**Extended synaptotagmin 2 (ESYT2), Felis catus [A0ABI7VRF6]**

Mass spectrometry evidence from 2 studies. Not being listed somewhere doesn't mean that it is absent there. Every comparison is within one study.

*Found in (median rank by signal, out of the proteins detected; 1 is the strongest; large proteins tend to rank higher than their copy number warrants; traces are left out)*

- renal medulla — rank 1000 of 2400 (1 study)
- connective tissue — rank 930 of 1800 (1 study)
- renal cortex — rank 1300 of 2600 (1 study)